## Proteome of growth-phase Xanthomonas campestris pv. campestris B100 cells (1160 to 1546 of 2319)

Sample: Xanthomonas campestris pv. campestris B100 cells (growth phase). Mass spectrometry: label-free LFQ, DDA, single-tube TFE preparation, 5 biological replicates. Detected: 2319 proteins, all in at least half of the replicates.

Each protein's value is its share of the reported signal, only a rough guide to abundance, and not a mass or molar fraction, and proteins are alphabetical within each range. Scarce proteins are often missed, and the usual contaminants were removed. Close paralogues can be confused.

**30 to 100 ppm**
- XCCB100_0022
- XCCB100_0059 (ATP-dependent helicase)
- XCCB100_0093 (Peptidase)
- XCCB100_0112 (Uncharacterized protein)
- XCCB100_0127
- XCCB100_0128 (TonB-dependent outer membrane receptor)
- XCCB100_0133 (LamG domain-containing protein)
- XCCB100_0137 (X-Tfes XVIPCD domain-containing protein)
- XCCB100_0167 (Transcriptional regulator, LacI family)
- XCCB100_0178 (Exported hydrolase)
- XCCB100_0198 (Lysophosphatidylcholine-specific acyltransferase)
- XCCB100_0214 (Uncharacterized protein)
- XCCB100_0223 (Membrane-anchored phosphatase / sulfurtransferase family enzyme)
- XCCB100_0234 (Protein adenylyltransferase)
- XCCB100_0237 (Phenylalanine racemase (ATP-hydrolyzing))
- XCCB100_0245
- XCCB100_0253
- XCCB100_0268
- XCCB100_0300
- XCCB100_0302 (DUF1456 family protein)
- XCCB100_0308
- XCCB100_0316
- XCCB100_0319
- XCCB100_0323 (Oxygenase subunit)
- XCCB100_0335
- XCCB100_0351 (Uncharacterized protein)
- XCCB100_0360 (Uncharacterized protein)
- XCCB100_0373 (Membrane protein)
- XCCB100_0379 (Oxidoreductase)
- XCCB100_0387
- XCCB100_0392
- XCCB100_0400
- XCCB100_0406
- XCCB100_0409
- XCCB100_0410
- XCCB100_0413
- XCCB100_0437 (Membrane protein)
- XCCB100_0441
- XCCB100_0442
- XCCB100_0456 (Uncharacterized protein)
- XCCB100_0463
- XCCB100_0469 (Transcriptional regulator, MarR family)
- XCCB100_0474 (Exported lectin/glucanase)
- XCCB100_0492 (N-acetyltransferase)
- XCCB100_0495
- XCCB100_0498 (Flavoredoxin family enzyme)
- XCCB100_0505
- XCCB100_0517
- XCCB100_0549
- XCCB100_0554 (DNA-binding protein)
- XCCB100_0559
- XCCB100_0564
- XCCB100_0566
- XCCB100_0587 (Iron-siderophore dechelating enzyme)
- XCCB100_0599 (Anti-sigma factor antagonist)
- XCCB100_0633 (Glyoxalase / bleomycin resistance protein / dioxygenase)
- XCCB100_0671 (GAF domain-containing protein)
- XCCB100_0678
- XCCB100_0682
- XCCB100_0687 (DNA-binding protein)
- XCCB100_0688 (Outer membrane lipoprotein Blc)
- XCCB100_0691 (Uncharacterized protein)
- XCCB100_0697
- XCCB100_0702
- XCCB100_0740
- XCCB100_0743 (UPF0250 protein XCCB100_0743)
- XCCB100_0745
- XCCB100_0750
- XCCB100_0754 (DUF2242 domain-containing protein)
- XCCB100_0758 (Oxidoreductase)
- XCCB100_0763 (histidine kinase)
- XCCB100_0793
- XCCB100_0794
- XCCB100_0800
- XCCB100_0804 (Glycosyltransferase)
- XCCB100_0828 (Exported protein)
- XCCB100_0832 (Lipolytic enzyme)
- XCCB100_0837 (DJ-1/PfpI domain-containing protein)
- XCCB100_0848
- XCCB100_0859
- XCCB100_0872
- XCCB100_0888 (Exported protein)
- XCCB100_0893
- XCCB100_0915
- XCCB100_0918 (Exported protein)
- XCCB100_0920 (EVE domain-containing protein)
- XCCB100_0927
- XCCB100_0937
- XCCB100_0980
- XCCB100_0982
- XCCB100_0998 (histidine kinase)
- XCCB100_1002
- XCCB100_1008
- XCCB100_1043 (HEPN AbiJ-N-terminal domain-containing protein)
- XCCB100_1058 (Immunity MXAN-0049 protein domain-containing protein)
- XCCB100_1060
- XCCB100_1086
- XCCB100_1113
- XCCB100_1115 (Exported protein)
- XCCB100_1136
- XCCB100_1165 (Exported protein)
- XCCB100_1167 (Acetyltransferase (GNAT) family protein)
- XCCB100_1171
- XCCB100_1174
- XCCB100_1177
- XCCB100_1178 (TolA protein)
- XCCB100_1183
- XCCB100_1202 (Two-component system response regulator)
- XCCB100_1208 (TonB-dependent outer membrane receptor)
- XCCB100_1225 (tRNA threonylcarbamoyladenosine biosynthesis protein TsaB)
- XCCB100_1240
- XCCB100_1248
- XCCB100_1262
- XCCB100_1269
- XCCB100_1335 (Secreted protein)
- XCCB100_1352
- XCCB100_1362
- XCCB100_1363
- XCCB100_1373 (Permease (PerM) family protein)
- XCCB100_1386 (Membrane protein)
- XCCB100_1404
- XCCB100_1434 (Aldehyde oxidoreductase iron-sulfur-binding subunit PaoA)
- XCCB100_1472 (N-acetyltransferase domain-containing protein)
- XCCB100_1474 (DUF3616 domain-containing protein)
- XCCB100_1476
- XCCB100_1503 (TonB-dependent outer membrane receptor)
- XCCB100_1512 (Secreted protein)
- XCCB100_1525
- XCCB100_1542
- XCCB100_1553 (Ribonuclease G)
- XCCB100_1554 (Secreted protein)
- XCCB100_1566 (Glutamate/aspartate:cation symporter family protein)
- XCCB100_1569 (HotDog ACOT-type domain-containing protein)
- XCCB100_1590 (Iron-sulfur cluster carrier protein)
- XCCB100_1597
- XCCB100_1604 (Helicase HerA-like C-terminal domain-containing protein)
- XCCB100_1612
- XCCB100_1627 (Secreted protein)
- XCCB100_1633
- XCCB100_1644
- XCCB100_1646
- XCCB100_1659
- XCCB100_1661 (Glutaredoxin)
- XCCB100_1675 (Uncharacterized protein)
- XCCB100_1686 (Exported protein)
- XCCB100_1691 (VirB4 protein)
- XCCB100_1694 (Exported protein)
- XCCB100_1702
- XCCB100_1710
- XCCB100_1735 (Secreted protein)
- XCCB100_1746
- XCCB100_1749
- XCCB100_1793
- XCCB100_1795 (Sec translocon accessory complex subunit YajC)
- XCCB100_1800
- XCCB100_1811 (Two-component system response regulator)
- XCCB100_1815 (Beta-alanine-pyruvate aminotransferase, probable)
- XCCB100_1832 (Outer membrane protein)
- XCCB100_1839
- XCCB100_1841
- XCCB100_1849
- XCCB100_1866 (Lipoprotein)
- XCCB100_1873 (Sulfatase-modifying factor enzyme-like domain-containing protein)
- XCCB100_1877
- XCCB100_1889 (YaeQ family protein)
- XCCB100_1895
- XCCB100_1896 (ATP-dependent RNA helicase)
- XCCB100_1911 (Phytoene/squalene synthase family protein)
- XCCB100_1916 (DUF2171 domain-containing protein)
- XCCB100_1920 (Metalloendopeptidase)
- XCCB100_1933
- XCCB100_1941
- XCCB100_1952
- XCCB100_1953 (C-type cytochrome biogenesis protein)
- XCCB100_1974
- XCCB100_1978 (Endonuclease/exonuclease/phosphatase family protein)
- XCCB100_1979 (TraB family membrane protein)
- XCCB100_1994 (SMc04008-like domain-containing protein)
- XCCB100_2013
- XCCB100_2028 (histidine kinase)
- XCCB100_2029 (Two-component system regulatory protein)
- XCCB100_2033
- XCCB100_2034
- XCCB100_2053 (ABC transporter-type lipoprotein-releasing protein)
- XCCB100_2055 (Secreted protein)
- XCCB100_2059
- XCCB100_2060
- XCCB100_2062
- XCCB100_2089 (EthD domain-containing protein)
- XCCB100_2095
- XCCB100_2097
- XCCB100_2099
- XCCB100_2120 (hydroxymethylglutaryl-CoA lyase)
- XCCB100_2126
- XCCB100_2154
- XCCB100_2158 (Exported protein)
- XCCB100_2159 (Chemotaxis protein CheW)
- XCCB100_2189 (Secreted protein)
- XCCB100_2192 (Uncharacterized protein)
- XCCB100_2198
- XCCB100_2199 (Protein phosphatase CheZ)
- XCCB100_2200
- XCCB100_2253 (Negative regulator of flagellin synthesis)
- XCCB100_2256
- XCCB100_2262
- XCCB100_2272 (Secreted protein)
- XCCB100_2275 (Replication-associated recombination protein A)
- XCCB100_2284 (Cytoskeleton protein RodZ-like C-terminal domain-containing protein)
- XCCB100_2291 (Uncharacterized protein)
- XCCB100_2292 (Short chain dehydrogenase)
- XCCB100_2306 (Nitrate uptake porter)
- XCCB100_2322 (Peptidase M14 domain-containing protein)
- XCCB100_2341 (Conserved exported protein)
- XCCB100_2347 (Secreted protein)
- XCCB100_2379
- XCCB100_2389
- XCCB100_2390 (Secreted protein)
- XCCB100_2436 (Uncharacterized protein)
- XCCB100_2476 (Methyltransferase type 11 domain-containing protein)
- XCCB100_2483
- XCCB100_2494
- XCCB100_2495
- XCCB100_2503
- XCCB100_2508 (Exported beta-galactosidase-like glycoside hydrolase)
- XCCB100_2513 (Transcriptional regulator, LysR family)
- XCCB100_2518
- XCCB100_2547
- XCCB100_2551 (Membrane protein)
- XCCB100_2557
- XCCB100_2640 (Immunity MXAN-0049 protein domain-containing protein)
- XCCB100_2674 (Membrane protein)
- XCCB100_2681
- XCCB100_2702 (Uncharacterized protein)
- XCCB100_2709
- XCCB100_2714
- XCCB100_2715
- XCCB100_2720 (MOSC domain-containing protein)
- XCCB100_2723 (Thiosulfate sulfurtransferase)
- XCCB100_2760
- XCCB100_2764
- XCCB100_2773 (Transcriptional regulator, GntR family)
- XCCB100_2776 (Secreted protein)
- XCCB100_2788 (Cytokinin riboside 5'-monophosphate phosphoribohydrolase)
- XCCB100_2794
- XCCB100_2806 (Coenzyme Q-binding protein COQ10 START domain-containing protein)
- XCCB100_2857
- XCCB100_2869
- XCCB100_2898 (Membrane fusion protein)
- XCCB100_2905 (Penicillin amidase, probable)
- XCCB100_2910
- XCCB100_2911 (ArsC family protein)
- XCCB100_2914
- XCCB100_2917 (Pili assembly chaperone, probable)
- XCCB100_2929
- XCCB100_2934
- XCCB100_2938
- XCCB100_2993 (Exported protein)
- XCCB100_3004 (Extracellular serine protease family protein)
- XCCB100_3026
- XCCB100_3039
- XCCB100_3052
- XCCB100_3109 (Exonuclease VII large subunit C-terminal domain-containing protein)
- XCCB100_3142 (Nitronate monooxygenase)
- XCCB100_3162 (histidine kinase)
- XCCB100_3187
- XCCB100_3193
- XCCB100_3213 (Two-component system response regulator protein)
- XCCB100_3215 (Acetyltransferase)
- XCCB100_3235
- XCCB100_3248 (DNA-binding protein)
- XCCB100_3261 (Thioredoxin-disulfide reductase)
- XCCB100_3277 (Type I site-specific deoxyribonuclease (Restriction subunit))
- XCCB100_3279 (Uncharacterized protein)
- XCCB100_3286 (X-Tfes XVIPCD domain-containing protein)
- XCCB100_3287 (Secreted protein)
- XCCB100_3309
- XCCB100_3316 (Secreted protein)
- XCCB100_3344 (Large ribosomal RNA subunit accumulation protein YceD)
- XCCB100_3356 (Histidine triad-like protein)
- XCCB100_3360 (Molybdopterin synthase catalytic subunit)
- XCCB100_3369 (Serine/threonine specific protein phosphatase)
- XCCB100_3383 (Membrane protein)
- XCCB100_3387 (Putative beta-barrel assembly-enhancing protease)
- XCCB100_3391
- XCCB100_3394
- XCCB100_3409 (Secreted protein)
- XCCB100_3430 (Secreted peptide amidase)
- XCCB100_3481
- XCCB100_3482
- XCCB100_3498 (Extracellular protease)
- XCCB100_3509 (Thymidine phosphorylase)
- XCCB100_3511 (Putative NAD(P)H nitroreductase)
- XCCB100_3518
- XCCB100_3519
- XCCB100_3537
- XCCB100_3553 (2-octaprenyl-6-methoxyphenol hydroxylase, probable)
- XCCB100_3560
- XCCB100_3565
- XCCB100_3572 (histidine kinase)
- XCCB100_3574
- XCCB100_3588 (Broadly selective sodium/nucleoside cotransporter)
- XCCB100_3606 (DUF2058 domain-containing protein)
- XCCB100_3608
- XCCB100_3639
- XCCB100_3659
- XCCB100_3674
- XCCB100_3681 (TonB-dependent outer membrane receptor)
- XCCB100_3686 (General secretion pathway protein N)
- XCCB100_3695 (Type II secretion system protein E)
- XCCB100_3696 (Extracellular protease)
- XCCB100_3722 (Secreted protein)
- XCCB100_3726
- XCCB100_3728
- XCCB100_3732
- XCCB100_3772
- XCCB100_3774 (Copper resistance protein A)
- XCCB100_3779 (Secreted protein)
- XCCB100_3803 (Exported adenine deaminase-like amidohydrolase)
- XCCB100_3810 (Secreted protein)
- XCCB100_3815
- XCCB100_3824 (Ribosomal small subunit pseudouridine synthase A)
- XCCB100_3825
- XCCB100_3826 (Uncharacterized protein)
- XCCB100_3829 (histidine kinase)
- XCCB100_3834
- XCCB100_3837
- XCCB100_3841 (Uncharacterized protein)
- XCCB100_3844 (DUF3297 family protein)
- XCCB100_3849 (Secreted protein)
- XCCB100_3857 (Metallopeptidase)
- XCCB100_3872 (Methylase of chemotaxis methyl-accepting proteins)
- XCCB100_3905 (Carboxypeptidase)
- XCCB100_3919
- XCCB100_3921
- XCCB100_3934 (PilA-related fimbrial protein)
- XCCB100_3941 (Short chain dehydrogenase)
- XCCB100_3957
- XCCB100_3967 (Potassium binding protein Kbp)
- XCCB100_3980 (HAD superfamily hydrolase)
- XCCB100_3988 (Exported protein)
- XCCB100_4057 (Secreted protein)
- XCCB100_4059
- XCCB100_4060
- XCCB100_4072 (3'-phosphate/5'-hydroxy nucleic acid ligase)
- XCCB100_4073 (Glycine zipper domain-containing protein)
- XCCB100_4077 (Uncharacterized protein)
- XCCB100_4078 (Uncharacterized protein)
- XCCB100_4079 (Secreted protein)
- XCCB100_4090 (Protein sip-5)
- XCCB100_4092 (Hydrolase)
- XCCB100_4094 (Catalase-related peroxidase)
- XCCB100_4099 (RND superfamily multidrug efflux pump component)
- XCCB100_4101 (ABC transporter permease)
- XCCB100_4108 (Metallo-beta-lactamase superfamily protein)
- XCCB100_4113
- XCCB100_4118
- XCCB100_4136
- XCCB100_4144 (Membrane protein)
- XCCB100_4148 (Exported protein)
- XCCB100_4152
- XCCB100_4155 (Pass1-related protein)
- XCCB100_4156 (Tryptophan halogenase)
- XCCB100_4158 (Na+ extrusion ABC transporter permease)
- XCCB100_4180 (Acetyltransferase (GNAT) family protein)
- XCCB100_4184 (Glutathione-regulated potassium-efflux protein C)
- XCCB100_4190
- XCCB100_4196 (Short chain dehydrogenase)
- XCCB100_4200 (Secreted protein)
- XCCB100_4233 (Membrane fusion protein CzcB)
- XCCB100_4248 (Conserved membrane-anchored protein)
- XCCB100_4250 (Ankyrin-like protein)
- XCCB100_4262 (Two-component system response regulator, LuxR family)
- XCCB100_4288 (Translocation and assembly module subunit TamA)
- XCCB100_4291 (Type II secretory pathway ATPase)
- XCCB100_4299
- XCCB100_4306 (Transcriptional regulator, LacI family)
- XCCB100_4307
- XCCB100_4311
- XCCB100_4339
- XCCB100_4341 (Secreted protein)
- XCCB100_4352
- XCCB100_4363 (Exported protein)
- XCCB100_4380
- XCCB100_4411 (Uncharacterized protein)
- XCCB100_4412 (Exported protein)
- XCCB100_4413 (Secreted protein)
- XCCB100_4465 (NodB homology domain-containing protein)